**Phaeodactylum tricornutum acpP – Acyl carrier protein**

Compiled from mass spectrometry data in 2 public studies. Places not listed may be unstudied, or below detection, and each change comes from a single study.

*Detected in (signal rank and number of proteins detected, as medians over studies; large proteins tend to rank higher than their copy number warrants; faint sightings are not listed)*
• cultured cells	no. 1300 of 3300 (2 studies, 300 to 2400)
• cultured cells (Phaeodactylum tricornutum with Marinobacter sp.)	no. 2300 of 4300 (1 study)
• cultured cells (Phaeodactylum tricornutum with Rhodophyticola sp.)	no. 2600 of 4600 (1 study)